**Ankrd2 – Ankyrin repeat domain 2 in Rattus norvegicus**

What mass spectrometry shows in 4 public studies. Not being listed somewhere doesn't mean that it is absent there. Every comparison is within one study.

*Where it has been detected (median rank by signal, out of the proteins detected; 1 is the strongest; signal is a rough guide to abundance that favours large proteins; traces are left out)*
• plantaris muscle [rank 320 of 1100 (1 study)]
• skeletal muscle [rank 850 of 3400 (1 study)]
• cerebrospinal fluid [rank 650 of 990 (1 study)]

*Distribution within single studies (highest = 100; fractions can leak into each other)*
• skeletal muscle 100

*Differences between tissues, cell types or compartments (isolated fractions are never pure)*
• defect callus with scaffold vs contralateral bone, non-diabetic rats, 21 days [femoral bone tissue of rats]: 1.5× higher (n=4)
• leg muscle vs kidney [Rattus norvegicus]: quantified only in leg muscle (n=4)